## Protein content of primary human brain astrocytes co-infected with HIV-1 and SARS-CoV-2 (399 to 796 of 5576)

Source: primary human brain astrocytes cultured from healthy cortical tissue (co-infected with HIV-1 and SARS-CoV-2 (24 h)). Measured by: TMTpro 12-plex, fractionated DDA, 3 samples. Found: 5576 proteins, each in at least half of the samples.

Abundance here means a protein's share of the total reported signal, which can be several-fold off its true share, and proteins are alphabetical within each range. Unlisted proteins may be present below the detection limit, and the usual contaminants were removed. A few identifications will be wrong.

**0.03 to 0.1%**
Gene name	Description
ABCC1	Multidrug resistance-associated protein 1
ACIN1	Apoptotic chromatin condensation inducer in the nucleus
ACOT9	Acyl-coenzyme A thioesterase 9, mitochondrial
ACSL3	Fatty acid CoA ligase Acsl3
ACSL4	Long-chain-fatty-acid--CoA ligase 4
ACTA2	Actin, aortic smooth muscle
ACTR2	Actin-related protein 2
ACTR3	Actin-related protein 3
ADH5	Alcohol dehydrogenase class-3
AGRN	Agrin
ALYREF	THO complex subunit 4
ANPEP	Aminopeptidase N
AP2A1	AP-2 complex subunit alpha-1
AP2B1	AP-2 complex subunit beta
AP2M1	AP-2 complex subunit mu
APEX1	DNA repair nuclease/redox regulator APEX1
API5	Apoptosis inhibitor 5
ARL6IP5	PRA1 family protein 3
ARPC2	Actin-related protein 2/3 complex subunit 2
ASAH1	Acid ceramidase
ATP1B3	Sodium/potassium-transporting ATPase subunit beta-3
ATP5IF1	ATPase inhibitor, mitochondrial
ATP5PB	ATP synthase peripheral stalk subunit b, mitochondrial
BZW1	eIF5-mimic protein 2
CALM3	Calmodulin-3
CAPZB	F-actin-capping protein subunit beta
CAT	Catalase
CBX3	Chromobox protein homolog 3
CCAR2	Cell cycle and apoptosis regulator protein 2
CCDC47	PAT complex subunit CCDC47
CD151	CD151 antigen
CD59	CD59 glycoprotein
CDC42	Cell division control protein 42 homolog
CDC5L	Cell division cycle 5-like protein
CDH2	Cadherin-2
CHD4	Chromodomain-helicase-DNA-binding protein 4
CKAP5	Cytoskeleton-associated protein 5
CKB	Creatine kinase B-type
CLIC1	Chloride intracellular channel protein 1
CNP	2',3'-cyclic-nucleotide 3'-phosphodiesterase
COL12A1	Collagen alpha-1(XII) chain
COL6A2	Collagen alpha-2(VI) chain
COL6A3	Collagen alpha-3(VI) chain
COMT	Catechol O-methyltransferase
COPA	Coatomer subunit alpha
COPB1	Coatomer subunit beta
COPB2	Coatomer subunit beta'
COPG1	Coatomer subunit gamma-1
CORO1C	Coronin-1C
COTL1	Coactosin-like protein
CPD	Carboxypeptidase D
CPNE3	Copine-3
CRTAP	Cartilage-associated protein
CSDE1	Cold shock domain-containing protein E1
CSRP2	Cysteine and glycine-rich protein 2
CTSA	Lysosomal protective protein
CTSZ	Cathepsin Z
DARS1	Aspartate--tRNA ligase, cytoplasmic
DCTN1	Dynactin subunit 1
DDX21	Nucleolar RNA helicase 2
DDX46	Probable ATP-dependent RNA helicase DDX46
DECR1	2,4-dienoyl-CoA reductase [(3E)-enoyl-CoA-producing], mitochondrial
DKC1	H/ACA ribonucleoprotein complex subunit DKC1
DLAT	Dihydrolipoyllysine-residue acetyltransferase component of pyruvate dehydrogenase complex, mitochondrial
DLG1	Disks large homolog 1
DNAJA1	DnaJ homolog subfamily A member 1
DNAJA2	DnaJ homolog subfamily A member 2
DNAJC3	DnaJ homolog subfamily C member 3
DPYSL2	Dihydropyrimidinase-related protein 2
DSP	Desmoplakin
DST	Dystonin
EDIL3	EGF-like repeat and discoidin I-like domain-containing protein 3
EEA1	Early endosome antigen 1
EEF1D	Elongation factor 1-delta
EIF2S1	Eukaryotic translation initiation factor 2 subunit 1
EIF2S3	Eukaryotic translation initiation factor 2 subunit 3
EIF3B	Eukaryotic translation initiation factor 3 subunit B
EIF3C	Eukaryotic translation initiation factor 3 subunit C
EIF4A1	Eukaryotic initiation factor 4A-I
EIF4A3	Eukaryotic initiation factor 4A-III
EIF4G2	Eukaryotic translation initiation factor 4 gamma 2
ELAVL1	ELAV-like protein 1
EMC1	ER membrane protein complex subunit 1
EPB41L2	Band 4.1-like protein 2
EPHA2	Ephrin type-A receptor 2
ERGIC1	Endoplasmic reticulum-Golgi intermediate compartment protein 1
ERLIN2	Erlin-2
ETFA	Electron transfer flavoprotein subunit alpha, mitochondrial
FAM3C	Protein FAM3C
FBL	rRNA 2'-O-methyltransferase fibrillarin
FERMT2	Fermitin family homolog 2
FHL2	Four and a half LIM domains protein 2
FKBP8	Peptidyl-prolyl cis-trans isomerase FKBP8
FLOT2	Flotillin-2
FNDC3B	Fibronectin type III domain-containing protein 3B
FSCN1	Fascin
FTH1	Ferritin heavy chain
FUCA1	Tissue alpha-L-fucosidase
FUS	RNA-binding protein FUS
G6PD	Glucose-6-phosphate 1-dehydrogenase
GAA	Lysosomal alpha-glucosidase
GARS1	Glycine--tRNA ligase
GATD3B	Glutamine amidotransferase-like class 1 domain-containing protein 3B, mitochondrial
GBA1	Lysosomal acid glucosylceramidase
GGH	Gamma-glutamyl hydrolase
GLB1	Beta-galactosidase
GLS	Glutaminase kidney isoform, mitochondrial
GPD2	Glycerol-3-phosphate dehydrogenase, mitochondrial
GSTP1	Glutathione S-transferase P
GTF2I	General transcription factor II-I
H3-7	Histone H3-7
HADH	Hydroxyacyl-coenzyme A dehydrogenase, mitochondrial
HDGFL2	Hepatoma-derived growth factor-related protein 2
HLA-DRA	HLA class II histocompatibility antigen, DR alpha chain
HMGB2	High mobility group protein B2
HMOX2	Heme oxygenase 2
HNRNPA0	Heterogeneous nuclear ribonucleoprotein A0
HNRNPF	Heterogeneous nuclear ribonucleoprotein F
HNRNPH1	Heterogeneous nuclear ribonucleoprotein H
HNRNPH3	Heterogeneous nuclear ribonucleoprotein H3
HSPB1	Heat shock protein beta-1
HTRA1	Serine protease HTRA1
HUWE1	E3 ubiquitin-protein ligase HUWE1
IARS1	Isoleucine--tRNA ligase, cytoplasmic
ICAM1	Intercellular adhesion molecule 1
IFI16	Gamma-interferon-inducible protein 16
IGF2BP3	Insulin-like growth factor 2 mRNA-binding protein 3
ITGA11	Integrin alpha-11
ITGB5	Integrin beta-5
IVD	Isovaleryl-CoA dehydrogenase, mitochondrial
KARS1	Lysine--tRNA ligase
KHDRBS1	KH domain-containing, RNA-binding, signal transduction-associated protein 1
KIF5B	Kinesin-1 heavy chain
KRT18	Keratin, type I cytoskeletal 18
LAP3	Cytosol aminopeptidase
LARS1	Leucine--tRNA ligase, cytoplasmic
LASP1	LIM and SH3 domain protein 1
LDHA	L-lactate dehydrogenase A chain
LGALS3	Galectin-3
LGALS3BP	Galectin-3-binding protein
LOXL2	Lysyl oxidase homolog 2
LUZP1	Leucine zipper protein 1
MAN2B1	Lysosomal alpha-mannosidase
MARCKS	Myristoylated alanine-rich C-kinase substrate
MAT2A	S-adenosylmethionine synthase isoform type-2
MDH1	Malate dehydrogenase, cytoplasmic
ME2	NAD-dependent malic enzyme, mitochondrial
MLEC	Malectin
MMP14	Matrix metalloproteinase-14
MTDH	Protein LYRIC
MTHFD1	C-1-tetrahydrofolate synthase, cytoplasmic
MTHFD1L	Monofunctional C1-tetrahydrofolate synthase, mitochondrial
MYBBP1A	Myb-binding protein 1A
NAMPT	Nicotinamide phosphoribosyltransferase
NASP	Nuclear autoantigenic sperm protein
NDUFA4	Cytochrome c oxidase subunit NDUFA4
NDUFA7	NADH dehydrogenase [ubiquinone] 1 alpha subcomplex subunit 7
NIBAN2	Protein Niban 2
NOLC1	Nucleolar and coiled-body phosphoprotein 1
NOP56	Nucleolar protein 56
NPC2	NPC intracellular cholesterol transporter 2
NPEPPS	Puromycin-sensitive aminopeptidase
NSF	Vesicle-fusing ATPase
NUP93	Nuclear pore complex protein Nup93
NUP98	Nuclear pore complex protein Nup98-Nup96
OCIAD2	OCIA domain-containing protein 2
OGDH	2-oxoglutarate dehydrogenase complex component E1
OXCT1	Succinyl-CoA:3-ketoacid coenzyme A transferase 1, mitochondrial
PBXIP1	Pre-B-cell leukemia transcription factor-interacting protein 1
PCK2	Phosphoenolpyruvate carboxykinase [GTP], mitochondrial
PCNA	Proliferating cell nuclear antigen
PCYOX1	Prenylcysteine oxidase 1
PDCD6IP	Programmed cell death 6-interacting protein
PDHB	Pyruvate dehydrogenase E1 component subunit beta, mitochondrial
PDIA5	Protein disulfide-isomerase A5
PDLIM7	PDZ and LIM domain protein 7
PEBP1	Phosphatidylethanolamine-binding protein 1
PFKP	ATP-dependent 6-phosphofructokinase, platelet type
PGD	6-phosphogluconate dehydrogenase, decarboxylating
PGRMC2	Membrane-associated progesterone receptor component 2
PICALM	Phosphatidylinositol-binding clathrin assembly protein
PLBD2	Putative phospholipase B-like 2
PLD3	5'-3' exonuclease PLD3
PLOD3	Multifunctional procollagen lysine hydroxylase and glycosyltransferase LH3
PLXNB2	Plexin-B2
PNN	Pinin
PNPT1	Polyribonucleotide nucleotidyltransferase 1, mitochondrial
POR	NADPH--cytochrome P450 reductase
PPA1	Inorganic pyrophosphatase
PPIF	Peptidyl-prolyl cis-trans isomerase F, mitochondrial
PPP2R1A	Serine/threonine-protein phosphatase 2A 65 kDa regulatory subunit A alpha isoform
PRCP	Lysosomal Pro-X carboxypeptidase
PRDX2	Peroxiredoxin-2
PRDX5	Peroxiredoxin-5, mitochondrial
PRPF19	Pre-mRNA-processing factor 19
PRPF6	Pre-mRNA-processing factor 6
PSIP1	PC4 and SFRS1-interacting protein
PSMA1	Proteasome subunit alpha type-1
PSMA3	Proteasome subunit alpha type-3
PSMA4	Proteasome subunit alpha type-4
PSMA6	Proteasome subunit alpha type-6
PSMA7	Proteasome subunit alpha type-7
PSMB7	Proteasome subunit beta type-7
PSMC1	26S proteasome regulatory subunit 4
PSMC4	26S proteasome regulatory subunit 6B
PSMC5	26S proteasome regulatory subunit 8
PSMC6	26S proteasome regulatory subunit 10B
PSMD3	26S proteasome non-ATPase regulatory subunit 3
PSMD6	26S proteasome non-ATPase regulatory subunit 6
PSME1	Proteasome activator complex subunit 1
PSME2	Proteasome activator complex subunit 2
PTGFRN	Prostaglandin F2 receptor negative regulator
PTK7	Inactive tyrosine-protein kinase 7
PUF60	Poly(U)-binding-splicing factor PUF60
QARS1	Glutamine--tRNA ligase
RAB1A	Ras-related protein Rab-1A
RAD50	DNA repair protein RAD50
RALY	RNA-binding protein Raly
RAN	GTP-binding nuclear protein Ran
RARS1	Arginine--tRNA ligase, cytoplasmic
RBM14	RNA-binding protein 14
RBM25	RNA-binding protein 25
RBM4	RNA-binding protein 4
RCN2	Reticulocalbin-2
REEP5	Receptor expression-enhancing protein 5
RFTN1	Raftlin
RHOA	Transforming protein RhoA
RO60	RNA-binding protein RO60
RPL10	Large ribosomal subunit protein uL16
RPL11	Large ribosomal subunit protein uL5
RPL13A	Large ribosomal subunit protein uL13
RPL17	Large ribosomal subunit protein uL22
RPL18	Large ribosomal subunit protein eL18
RPL21	Large ribosomal subunit protein eL21
RPL22	Large ribosomal subunit protein eL22
RPL27	Large ribosomal subunit protein eL27
RPL29	Large ribosomal subunit protein eL29
RPL32	Large ribosomal subunit protein eL32
RPL34	Large ribosomal subunit protein eL34
RPL35	Large ribosomal subunit protein uL29
RPL35A	Large ribosomal subunit protein eL33
RPLP0	Large ribosomal subunit protein uL10
RPN2	Dolichyl-diphosphooligosaccharide--protein glycosyltransferase subunit 2
RPS12	Small ribosomal subunit protein eS12
RPS14	Small ribosomal subunit protein uS11
RPS15A	Small ribosomal subunit protein uS8
RPS23	Small ribosomal subunit protein uS12
RPS24	Small ribosomal subunit protein eS24
RPS8	Small ribosomal subunit protein eS8
RPSA	Small ribosomal subunit protein uS2
RTCB	RNA-splicing ligase RtcB homolog
RUVBL2	RuvB-like 2
SAFB	Scaffold attachment factor B1
SAMHD1	Deoxynucleoside triphosphate triphosphohydrolase SAMHD1
SART1	U4/U6.U5 tri-snRNP-associated protein 1
SEC31A	Protein transport protein Sec31A
SEPTIN2	Septin-2
SEPTIN7	Septin-7
SERPINB6	Serpin B6
SET	Protein SET
SF3A3	Splicing factor 3A subunit 3
SFXN1	Sideroflexin-1
SLC25A4	ADP/ATP translocase 1
SMC1A	Structural maintenance of chromosomes protein 1A
SNRPA	U1 small nuclear ribonucleoprotein A
SNU13	NHP2-like protein 1
SOD1	Superoxide dismutase [Cu-Zn]
SORBS2	Sorbin and SH3 domain-containing protein 2
SPCS2	Signal peptidase complex subunit 2
SRP14	Signal recognition particle 14 kDa protein
SRPRA	Signal recognition particle receptor subunit alpha
SRSF6	Serine/arginine-rich splicing factor 6
SRSF7	Serine/arginine-rich splicing factor 7
SSR4	Translocon-associated protein subunit delta
SSRP1	FACT complex subunit SSRP1
ST13	Hsc70-interacting protein
STAT1	Signal transducer and activator of transcription 1-alpha/beta
STOML2	Stomatin-like protein 2, mitochondrial
STRAP	Serine-threonine kinase receptor-associated protein
STT3A	Dolichyl-diphosphooligosaccharide--protein glycosyltransferase subunit STT3A
STT3B	Dolichyl-diphosphooligosaccharide--protein glycosyltransferase subunit STT3B
SUCLA2	Succinate--CoA ligase [ADP-forming] subunit beta, mitochondrial
SUCLG1	Succinate--CoA ligase [ADP/GDP-forming] subunit alpha, mitochondrial
SUPT16H	FACT complex subunit SPT16
SYNE2	Nesprin-2
TAF15	TATA-binding protein-associated factor 2N
TCERG1	Transcription elongation regulator 1
TECR	Very-long-chain enoyl-CoA reductase
TFAM	Transcription factor A, mitochondrial
TGM2	Protein-glutamine gamma-glutamyltransferase 2
THBS1	Thrombospondin-1
TIMM44	Mitochondrial import inner membrane translocase subunit TIM44
TMED2	Transmembrane emp24 domain-containing protein 2
TMX3	Protein disulfide-isomerase TMX3
TOP2B	DNA topoisomerase 2-beta
TRA2B	Transformer-2 protein homolog beta
TRAP1	Heat shock protein 75 kDa, mitochondrial
TXN	Thioredoxin
TXNRD1	Thioredoxin reductase 1, cytoplasmic
U2AF2	Splicing factor U2AF 65 kDa subunit
UBTF	Nucleolar transcription factor 1
UCHL1	Ubiquitin carboxyl-terminal hydrolase isozyme L1
UGP2	UTP--glucose-1-phosphate uridylyltransferase
UPF1	Regulator of nonsense transcripts 1
UQCRB	Cytochrome b-c1 complex subunit 7
UQCRC1	Cytochrome b-c1 complex subunit 1, mitochondrial
USO1	General vesicular transport factor p115
UTRN	Utrophin
VAPB	Vesicle-associated membrane protein-associated protein B/C
VCAM1	Vascular cell adhesion protein 1
ZMPSTE24	CAAX prenyl protease 1 homolog
ZYX	Zyxin

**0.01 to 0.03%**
Symbol	Description
AARS1	Alanine--tRNA ligase, cytoplasmic
AHCY	Adenosylhomocysteinase
AIFM1	Apoptosis-inducing factor 1, mitochondrial
AIMP1	Aminoacyl tRNA synthase complex-interacting multifunctional protein 1
ANP32A	Acidic leucine-rich nuclear phosphoprotein 32 family member A
ARHGDIA	Rho GDP-dissociation inhibitor 1
B2M	Beta-2-microglobulin
CDC37	Hsp90 co-chaperone Cdc37
CNPY2	Protein canopy homolog 2
COL5A1	Collagen alpha-1(V) chain
CSPG4	Chondroitin sulfate proteoglycan 4
DCTN2	Dynactin subunit 2
DHRS4	Dehydrogenase/reductase SDR family member 4
DNAJB11	DnaJ homolog subfamily B member 11
EIF5B	Eukaryotic translation initiation factor 5B
FKBP5	Peptidyl-prolyl cis-trans isomerase FKBP5
G3BP1	Ras GTPase-activating protein-binding protein 1
GALNT2	Polypeptide N-acetylgalactosaminyltransferase 2
GCN1	Stalled ribosome sensor GCN1
GLIPR2	Golgi-associated plant pathogenesis-related protein 1
GNAI2	Guanine nucleotide-binding protein G(i) subunit alpha-2
GPC4	Glypican-4
GSTK1	Glutathione S-transferase kappa 1
HEXA	Beta-hexosaminidase subunit alpha
HIBCH	3-hydroxyisobutyryl-CoA hydrolase, mitochondrial
HM13	Signal peptide peptidase
HSD17B12	Very-long-chain 3-oxoacyl-CoA reductase
JUP	Junction plakoglobin
LACTB	Serine beta-lactamase-like protein LACTB, mitochondrial
LNPEP	Leucyl-cystinyl aminopeptidase
LSS	Lanosterol synthase
LUC7L3	Luc7-like protein 3
MMUT	Methylmalonyl-CoA mutase, mitochondrial
NOP58	Nucleolar protein 58
NUCB1	Nucleobindin-1
NUDC	Nuclear migration protein nudC
NUDT21	Cleavage and polyadenylation specificity factor subunit 5
NUP155	Nuclear pore complex protein Nup155
OAT	Ornithine aminotransferase, mitochondrial
OCIAD1	OCIA domain-containing protein 1
PDLIM1	PDZ and LIM domain protein 1
PLCB3	1-phosphatidylinositol 4,5-bisphosphate phosphodiesterase beta-3
PLIN3	Perilipin-3
PSMC2	26S proteasome regulatory subunit 7
PSMD12	26S proteasome non-ATPase regulatory subunit 12
PSMD13	26S proteasome non-ATPase regulatory subunit 13
PSPC1	Paraspeckle component 1
PTPN1	Tyrosine-protein phosphatase non-receptor type 1
PYCR1	Pyrroline-5-carboxylate reductase 1, mitochondrial
RAB10	Ras-related protein Rab-10
RAB14	Ras-related protein Rab-14
RAD23B	UV excision repair protein RAD23 homolog B
RANGAP1	Ran GTPase-activating protein 1
RBM12	RNA-binding protein 12
RDX	Radixin
RECQL	ATP-dependent DNA helicase Q1
RPL14	Large ribosomal subunit protein eL14
RPL18A	Large ribosomal subunit protein eL20
RPL24	Large ribosomal subunit protein eL24
RPL27A	Large ribosomal subunit protein uL15
RPS28	Small ribosomal subunit protein eS28
RRAS	Ras-related protein R-Ras
RSL1D1	Ribosomal L1 domain-containing protein 1
RUVBL1	RuvB-like 1
SACM1L	Phosphatidylinositol-3-phosphatase SAC1
SEC22B	Vesicle-trafficking protein SEC22b
SGPL1	Sphingosine-1-phosphate lyase 1
SLC25A13	Electrogenic aspartate/glutamate antiporter SLC25A13, mitochondrial
SMARCC2	SWI/SNF complex subunit SMARCC2
SNRPD2	Small nuclear ribonucleoprotein Sm D2
SNW1	SNW domain-containing protein 1
SPTLC1	Serine palmitoyltransferase 1
SRRM2	Serine/arginine repetitive matrix protein 2
SRSF9	Serine/arginine-rich splicing factor 9
SSBP1	Single-stranded DNA-binding protein, mitochondrial
SUB1	Activated RNA polymerase II transcriptional coactivator p15
TM9SF3	Transmembrane 9 superfamily member 3
TMED4	Transmembrane emp24 domain-containing protein 4
TMED9	Transmembrane emp24 domain-containing protein 9
TMOD3	Tropomodulin-3
TMPO	Lamina-associated polypeptide 2, isoforms beta/gamma
TMX1	Thioredoxin-related transmembrane protein 1
TOR1AIP1	Torsin-1A-interacting protein 1
TP53BP1	TP53-binding protein 1
VARS1	Valine--tRNA ligase
YARS1	Tyrosine--tRNA ligase, cytoplasmic